**sqv-1 (UDP-glucuronate decarboxylase), Caenorhabditis elegans**

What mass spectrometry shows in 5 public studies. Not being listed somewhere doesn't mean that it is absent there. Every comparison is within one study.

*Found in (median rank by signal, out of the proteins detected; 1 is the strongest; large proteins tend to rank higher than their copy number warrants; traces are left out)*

* whole organism [no. 3000 of 5200 (2 studies)]
* whole animal [no. 3900 of 6000 (1 study)]

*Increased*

* whole adult C. elegans worms | day 5 vs day 1 of adulthood, wild type | 2-fold (n=4)

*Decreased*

* whole adult Caenorhabditis elegans worms fed E. coli HT115 | tif-1A RNAi vs control RNAi at adult day 12 | 1.7-fold (n=5)